## Free amino acid levels in tetracycline-treated human cells with tetracycline-regulated MYC

Free amino acids were measured by targeted LC-MS/MS in cultured human cells whose MYC transcription factor is under tetracycline control, after 48 h of tetracycline exposure. MYC drives cell growth and reprograms nutrient uptake and metabolism, notably glutamine import. The study set out to test whether MYC changes the cell's overall pool of free amino acids, possibly by suppressing autophagy.

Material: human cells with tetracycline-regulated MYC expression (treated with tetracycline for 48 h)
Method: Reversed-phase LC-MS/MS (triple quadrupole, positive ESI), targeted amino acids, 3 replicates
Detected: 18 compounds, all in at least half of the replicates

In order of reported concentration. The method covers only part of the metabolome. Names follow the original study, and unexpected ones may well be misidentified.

Glutamic acid
Glutamine
Aspartic acid
Glycine
Proline
Asparagine
Alanine
Serine
Leucine
Threonine
Isoleucine
Arginine
Valine
Methionine
Tyrosine
Histidine
Phenylalanine
Tryptophan

Glutamate is the most abundant free amino acid, followed by glutamine, aspartate and glycine. This is the usual pattern in cultured cells, where these amino acids serve as central nitrogen and carbon carriers. Essential amino acids such as tryptophan, phenylalanine and histidine are found at far lower levels.